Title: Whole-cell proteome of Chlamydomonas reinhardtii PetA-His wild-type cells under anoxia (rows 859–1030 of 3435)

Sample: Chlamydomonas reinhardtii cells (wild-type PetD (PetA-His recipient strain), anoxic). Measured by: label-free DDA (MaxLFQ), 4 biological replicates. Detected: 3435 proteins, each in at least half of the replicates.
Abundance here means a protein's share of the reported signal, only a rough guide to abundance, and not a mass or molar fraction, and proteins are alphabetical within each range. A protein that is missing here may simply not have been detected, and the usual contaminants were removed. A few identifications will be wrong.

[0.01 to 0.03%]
Carbonic anhydrase 1 (CAH1); __unknown protein__ aka Cre01.g001100_4532.1 (CHLRE_01g001100v5); Putative triacylglycerol lipase (CHLRE_01g002400v5); Similar to Putatative Protease/Amidase aka Cre01.g004900_4532.1 (CHLRE_01g004900v5); FAP23 Cobalamin adenosyltransferase aka Cre01.g005850_4532.1 (CHLRE_01g005850v5); Uncharacterized protein (CHLRE_01g007850v5); FAP380 Flagellar Associated Membrane Protein 380 aka Cre01.g010400_4532.1 (CHLRE_01g010400v5); PRPS21 Chloroplast ribosomal protein S21 aka Cre01.g017300_4532.1 (CHLRE_01g017300v5); PREP1 Presequence protease (CHLRE_01g020918v5); HEL1 DEAD-box RNA helicase aka Cre01.g021600_4532.1 (CHLRE_01g021600v5); THO2 Oligoendopeptidase (CHLRE_01g023350v5); UBC11 E2 Ubiquitin conjugating enzyme (CHLRE_01g026600v5); ATPVH Vacuolar ATP synthase subunit H aka ATPVH1 aka Cre01.g027800_4532.1 (CHLRE_01g027800v5); IPB1 Importin beta aka Cre01.g034000_4532.1 (CHLRE_01g034000v5); TSF2 Phenylalanyl-tRNA synthetase aka Cre02.g079600_4532.1 (CHLRE_02g079600v5); IPP1 Inositol-phosphate phosphatase aka Cre02.g085900_4532.1 (CHLRE_02g085900v5); __unknown protein__ aka Cre02.g085950_4532.1 (CHLRE_02g085950v5); TSM1 Methionyl-tRNA synthetase aka Cre02.g087950_4532.3 aka Cre02.g087950_4532.2 (CHLRE_02g087950v5); COPD1 Delta subunit of COP-I complex aka Cre02.g089100_4532.2 (CHLRE_02g089100v5); CLPB3 ClpB chaperone, Hsp100 family (CHLRE_02g090850v5); RPN6 26S proteasome regulatory subunit aka Cre02.g097650_4532.1 (CHLRE_02g097650v5); Pyridoxamine 5'-phosphate oxidase-like protein aka Cre02.g098250_4532.1 (CHLRE_02g098250v5); __unknown protein__ aka Cre02.g110350_4532.1 (CHLRE_02g110350v5); EFH1 EF-hand Calcium binding protein aka Cre02.g111700_4532.1 (CHLRE_02g111700v5); CPL23 Conserved in the Plant Lineage aka Cre02.g141100_4532.1 (CHLRE_02g141100v5).
FAP115 Flagellar Associated Protein 115 aka Cre02.g142126_4532.1 (CHLRE_02g142126v5); TEF11 S-isoprenylcysteine O-methyltransferase aka Cre03.g145247_4532.1 (CHLRE_03g145247v5); __unknown protein__ aka Cre03.g145967_4532.1 (CHLRE_03g145967v5); P5CR1 Pyrroline-5-carboxylate reductase (CHLRE_03g154550v5); HEL14 DEAD/DEAH box helicase aka Cre03.g158750_4532.1 (CHLRE_03g158750v5); __unknown protein__ aka Cre03.g164700_4532.1 (CHLRE_03g164700v5); SRS3 Serine/arginine-rich pre-mRNA splicing factor aka Cre03.g164950_4532.1 (CHLRE_03g164950v5); SEC61A SEC61-alpha subunit of ER-translocon aka Cre03.g171350_4532.1 aka Cre03.g171350_4532.2 (CHLRE_03g171350v5); CR074 protein (CHLRE_03g173350v5); __unknown protein__ aka Cre03.g177350_4532.1 (CHLRE_03g177350v5); NUOS6 NADH:ubiquinone oxidoreductase 16.3 kDa subunit aka Cre03.g800338_4532.1 aka Cre03.g178250_4532.1 (CHLRE_03g178250v5); __unknown protein__ aka Cre03.g182950_4532.1 (CHLRE_03g182950v5); TIM22B translocase of inner mitochondrial membrane 22 homolog aka Cre03.g183100_4532.1 (CHLRE_03g183100v5); Ferredoxin Thioredoxin Reductase, catalytic chain aka FTRC3 aka Cre03.g193950_4532.1 (CHLRE_03g193950v5); __unknown protein__ aka Cre03.g197650_4532.1 (CHLRE_03g197650v5); Eukaryotic translation initiation factor 4A3 aka Cre03.g199647_4532.2 (CHLRE_03g199647v5); __unknown protein__ aka Cre03.g206450_4532.1 (CHLRE_03g206450v5); __unknown protein__ aka Cre03.g213313_4532.1 (CHLRE_03g213313v5); IPA1 Importin alpha aka Cre04.g215850_4532.1 (CHLRE_04g215850v5); __unknown protein__ aka Cre05.g230850_4532.1 (CHLRE_05g230850v5); CCT4 T-complex protein 1, delta subunit aka Cre05.g234639_4532.1 (CHLRE_05g234639v5); DAE1 Diaminopimelate epimerase (CHLRE_05g237400v5); __unknown protein__ (CHLRE_05g245158v5); CEP2 Cysteine endopeptidase aka Cre05.g247851_4532.1 (CHLRE_05g247851v5); __unknown protein__ (CHLRE_06g249750v5).
METH Cobalamin-independent methionine synthase (CHLRE_06g250902v5); AEP1 Aldose-1-epimerase (CHLRE_06g262050v5); PNO1 Pyridine nucleotide-disulphide oxidoreductase (CHLRE_06g271200v5); Trehalose-6-phosphate synthase/phosphatase aka TSPSP1 aka Cre06.g278221_4532.1 (CHLRE_06g278221v5); SRS7 Serine/arginine-rich pre-mRNA splicing factor aka Cre06.g278239_4532.1 (CHLRE_06g278239v5); UCP1 mitochondrial uncoupling protein aka Cre06.g278750_4532.1 (CHLRE_06g278750v5); PYK2 Pyruvate kinase aka Cre06.g280950_4532.1 aka Cre06.g280950_4532.4 aka Cre06.g280950_4532.5 aka Cre06.g280950_4532.2 aka Cre06.g280950_4532.3 (CHLRE_06g280950v5); HPR1 Hydroxypyruvate reductase aka Cre06.g295450_4532.1 (CHLRE_06g295450v5); __unknown protein__ aka Cre06.g310100_4532.1 (CHLRE_06g310100v5); ZDS1 Zeta-carotene desaturase aka Cre07.g314150_4532.1 (CHLRE_07g314150v5); FAP113 Membrane-associated hydroxyproline-rich glycoprotein 6 (CHLRE_07g321400v5); LDH1 D-lactate dehydrogenase aka Cre07.g324550_4532.1 (CHLRE_07g324550v5); AXT2 Arabinose chain extension enzyme for HRGP 2 aka Cre07.g332500_4532.3 (CHLRE_07g332500v5); __unknown protein__ (CHLRE_07g352800v5); NTR3 NADPH dependent thioredoxin reductase (CHLRE_07g355600v5); AMYA2 Alpha-amylase aka AMA2 aka Cre08.g362450_4532.1 aka Cre08.g362450_4532.3 aka Cre08.g362450_4532.2 (CHLRE_08g362450v5); RAD23 UV excision repair protein (CHLRE_08g366400v5); DHQS 3-dehydroquinate synthase aka DHQS1 aka Cre08.g368950_4532.1 (CHLRE_08g368950v5); MGE1 Mitochondrial GrpE homolog aka Cre08.g370450_4532.1 (CHLRE_08g370450v5); PGL2 6-phosphogluconolactonase aka Cre08.g370650_4532.1 (CHLRE_08g370650v5); __unknown protein__ (CHLRE_08g375550v5); Inositol-phosphate phosphatase aka Cre08.g376100_4532.1 (CHLRE_08g376100v5); NUOP5 NADH:ubiquinone oxidoreductase 16 kDa subunit aka Cre08.g378050_4532.1 (CHLRE_08g378050v5); CPLD18 Conserved in the Plant Lineage and Diatoms aka Cre08.g379200_4532.1 (CHLRE_08g379200v5); GUK2 Guanylate kinase aka Cre09.g394102_4532.1 (CHLRE_09g394102v5).
TEF24 LrgB-like protein (CHLRE_09g394850v5); CCT6 T-complex protein 1, zeta subunit aka Cre09.g397200_4532.2 (CHLRE_09g397200v5); __unknown protein__ aka Cre09.g401515_4532.1 (CHLRE_09g401515v5); ATPVA2 Vacuolar ATP synthase subunit A aka Cre09.g402500_4532.1 (CHLRE_09g402500v5); CTP synthase (CHLRE_09g406050v5); RLI1 Fe-S ABC transporter aka Cre09.g409350_4532.1 aka Cre09.g409350_4532.4 aka Cre09.g409350_4532.2 aka Cre09.g409350_4532.3 (CHLRE_09g409350v5); Phosphoprotein phosphatase 2C-related aka Cre09.g410600_4532.2 aka Cre09.g410600_4532.3 aka Cre09.g410600_4532.4 aka Cre09.g410600_4532.5 (CHLRE_09g410600v5); TEF5 Rieske [2Fe-2S] domain, putative, chloroplast location proposed aka PSB33 aka Cre09.g411200_4532.1 (CHLRE_09g411200v5); __unknown protein__ aka Cre09.g416800_4532.1 (CHLRE_09g416800v5); POA3 20S proteasome alpha subunit C aka Cre10.g418100_4532.1 (CHLRE_10g418100v5); __unknown protein__ (CHLRE_10g421300v5); TST2 Threonyl-tRNA synthetase (CHLRE_10g421600v5); PRX6 Peroxiredoxin Q aka Cre10.g422300_4532.1 (CHLRE_10g422300v5); MDY2 NAD-dependent malate dehydrogenase aka MDH2 aka Cre10.g423250_4532.1 (CHLRE_10g423250v5); __unknown protein__ aka Cre10.g428200_4532.1 (CHLRE_10g428200v5); Aldo/keto reductase aka Cre10.g432900_4532.1 (CHLRE_10g432900v5); LAL3 La-domain RNA-binding protein aka Cre10.g441200_4532.2 (CHLRE_10g441200v5); SBE3 Starch Branching Enzyme aka Cre10.g444700_4532.1 aka Cre10.g444700_4532.4 aka Cre10.g444700_4532.3 aka Cre10.g444700_4532.2 (CHLRE_10g444700v5); NUO5 NADH:ubiquinone oxidoreductase 24 kDa subunit aka Cre10.g450400_4532.1 (CHLRE_10g450400v5); FAP191 Flagellar Associated Protein191 (CHLRE_10g456000v5); Acyl-CoA oxidase/dehydrogenase (CHLRE_11g467350v5); __unknown protein__ (CHLRE_11g467400v5); __unknown protein__ (CHLRE_11g467547v5); Dihydroorotase/amidohydrolase (CHLRE_11g467550v5); LCI19 Gamma hydroxybutyrate dehydrogenase aka Cre11.g467617_4532.1 (CHLRE_11g467617v5).
__unknown protein__ aka Cre11.g467640_4532.1 (CHLRE_11g467640v5); NUOB22 NADH:ubiquinone oxidoreductase 14 kDa subunit (CHLRE_11g467668v5); NUO10 NADH:ubiquinone oxidoreductase subunit 10 aka Cre12.g492300_4532.1 aka Cre12.g492300_4532.2 (CHLRE_12g492300v5); __unknown protein__ aka Cre12.g497850_4532.1 (CHLRE_12g497850v5); EIF3E Eukaryotic translation initiation factor 3, subunit E aka Cre12.g498100_4532.1 (CHLRE_12g498100v5); __unknown protein__ (CHLRE_12g499800v5); CHLI2 Magnesium chelatase subunit I, isoform 2 aka Cre12.g510800_4532.1 (CHLRE_12g510800v5); CAG1 Gamma carbonic anhydrase (CHLRE_12g516450v5); EIF5B3 Eukaryotic translation initiation factor 2, beta subunit aka Cre12.g531550_4532.1 (CHLRE_12g531550v5); __unknown protein__ aka CTAP3 aka Cre12.g532100_4532.1 (CHLRE_12g532100v5); TSV2 Valyl-tRNA synthetase aka Cre12.g537100_4532.1 (CHLRE_12g537100v5); COX13 Mitochondrial cytochrome c oxidase 12 kDa subunit aka Cre12.g537450_4532.1 (CHLRE_12g537450v5); __unknown protein__ aka Cre12.g541400_4532.1 (CHLRE_12g541400v5); MIP1 Aquaporin aka Cre12.g549300_4532.1 aka Cre12.g549300_4532.2 (CHLRE_12g549300v5); FAP4 Flagellar Associated Protein 4 aka Cre12.g549750_4532.1 aka Cre12.g549750_4532.2 (CHLRE_12g549750v5); GRX2 Glutaredoxin, CPYC type (CHLRE_12g550400v5); __unknown protein__ aka Cre12.g551900_4532.1 (CHLRE_12g551900v5); PFK2 Phosphofructokinase aka Cre12.g553250_4532.1 aka Cre12.g553250_4532.4 (CHLRE_12g553250v5); NUOB10 NADH:ubiquinone oxidoreductase 17.8 kDa subunit aka Cre12.g555150_4532.1 (CHLRE_12g555150v5); NUOB14 NADH:ubiquinone oxidoreductase B14 subunit aka Cre12.g555250_4532.1 (CHLRE_12g555250v5); COPA1 Alpha subunit of COP-I complex aka Cre13.g565850_4532.1 (CHLRE_13g565850v5); HAV2 Histone H2A variant aka Cre13.g567700_4532.1 (CHLRE_13g567700v5); NUOB13 NADH:ubiquinone oxidoreductase 18 kDa subunit aka Cre13.g568800_4532.1 (CHLRE_13g568800v5); CST2 Chlamydomonas-specific membrane transporter of unknown function aka Cre13.g571500_4532.1 (CHLRE_13g571500v5); THO3 Oligoendopeptidase aka Cre13.g572900_4532.2 (CHLRE_13g572900v5).
aminotransferase related to 4-amino-4-deoxychorismate lyase aka Cre13.g576400_4532.1 (CHLRE_13g576400v5); __unknown protein__ aka Cre13.g602350_4532.6 aka Cre13.g602350_4532.3 (CHLRE_13g602350v5); __unknown protein__ (CHLRE_13g603225v5); TSF1 Phenylalanyl-tRNA synthetase (CHLRE_13g603900v5); ALD7 Aldehyde dehydrogenase aka ALDH10 aka Cre13.g605650_4532.2 (CHLRE_13g605650v5); __unknown protein__ aka Cre14.g612800_4532.2 (CHLRE_14g612800v5); TSQ1 Glutaminyl-tRNA synthetase aka Cre14.g614900_4532.1 (CHLRE_14g614900v5); Methionine sulphoxide reductase, possibly a selenoprotein aka MSRB1A aka Cre14.g615000_4532.1 (CHLRE_14g615000v5); Putative hnRNP splicing factor aka Cre14.g628100_4532.1 (CHLRE_14g628100v5); Sterol carrier/transfer protein aka SCP2 aka Cre14.g633550_4532.1 (CHLRE_14g633550v5); TSI isoleucyl-tRNA synthetase aka TSI2 aka Cre16.g651750_4532.1 aka Cre16.g651750_4532.2 (CHLRE_16g651750v5); __unknown protein__ aka Cre16.g653350_4532.1 (CHLRE_16g653350v5); __unknown protein__ (CHLRE_16g655150v5); CYB1 Cytochrome b5 flavohemoprotein aka Cre16.g659350_4532.1 (CHLRE_16g659350v5); HIS5 Histidinol phosphate aminotransferase (CHLRE_16g672385v5); FKB16-5 Peptidyl-prolyl cis-trans isomerase, FKBP-type aka FKB16E aka Cre16.g675500_4532.1 (CHLRE_16g675500v5); RPN1 26S proteasome regulatory subunit aka Cre16.g676197_4532.1 (CHLRE_16g676197v5); GST2 Glutathione S-transferase aka GSTS2 aka Cre16.g682725_4532.1 (CHLRE_16g682725v5); __unknown protein__ aka POB10 aka Cre16.g687182_4532.1 (CHLRE_16g687182v5); CPLD61 Conserved in the Plant Lineage and Diatoms aka Cre16.g687300_4532.1 (CHLRE_16g687300v5); __unknown protein__ aka Cre16.g688050_4532.1 (CHLRE_16g688050v5); NHP2 Nucleolar protein, Small subunit of H/ACA snoRNPs aka Cre16.g690500_4532.1 (CHLRE_16g690500v5); __unknown protein__ aka Cre16.g691450_4532.2 (CHLRE_16g691450v5); __unknown protein__ (CHLRE_16g693202v5); FAP40 Hydroxyproline-rich Flagellar Associated Protein 40 aka Cre16.g693500_4532.1 (CHLRE_16g693500v5).
__unknown protein__ (CHLRE_17g696250v5); HTB27 Histone H2B aka Cre17.g708600_4532.1 (CHLRE_17g708600v5); HTB33 Histone H2B aka Cre17.g714550_4532.1 (CHLRE_17g714550v5); CTAP4 Chloroplast translocon associated protein 4 (CHLRE_17g722750v5); LAL1 La protein aka Cre17.g724200_4532.1 (CHLRE_17g724200v5); HEL65 DEAD box ATP-dependent RNA helicase aka Cre17.g727700_4532.1 (CHLRE_17g727700v5); Putative Avirulence-Induced Gene AGI1 aka Cre17.g734300_4532.2 (CHLRE_17g734300v5); Pyruvate phosphate dikinase aka PPD2 aka Cre17.g734548_4532.1 (CHLRE_17g734548v5); __unknown protein__ aka Cre17.g742200_4532.1 (CHLRE_17g742200v5); FAP179 Flagellar Associated Protein 179 aka Cre17.g742300_4532.1 (CHLRE_17g742300v5); __unknown protein__ aka Cre26.g756797_4532.1 (CHLRE_26g756797v5); __unknown protein__ aka GTRBP1 aka Cre03.g156600_4532.1 (Cre03.g156600.t1.2); COX3 Mitochondrial cytochrome c oxidase subunit III aka Cre04.g221700_4532.1 aka Cre04.g221700_4532.2 (Cre04.g221700.t1.2); CDPK9 Calcium/calmodulin-dependent protein kinase aka CDPK3 aka Cre07.g328900_4532.1 (Cre07.g328900.t1.2); GAT1 Glutamyl tRNA amidotransferase, subunit A aka Cre10.g439400_4532.1 (Cre10.g439400.t1.1); FAD6 Omega-6-fatty acid desaturase, chloroplast isoform aka Cre13.g590500_4532.2 aka Cre13.g590500_4532.3 aka Cre13.g590500_4532.4 aka Cre13.g590500_4532.5 (Cre13.g590500.t1.1); ycf1 Forms with TIC20, TIC56 and TIC100 the 1-MD complex mediating chlorolast protein import (CreCp.g802324_4532.1); Flagellar radial spoke protein 2 (RSP2); Microtubule nucleation factor SSNA1 (SSNA1); Serine/threonine-protein kinase stt7, chloroplastic (STT7); GTP-binding protein YPTC5 (YPTC5); Ras-related protein YPTC6 (YPTC6).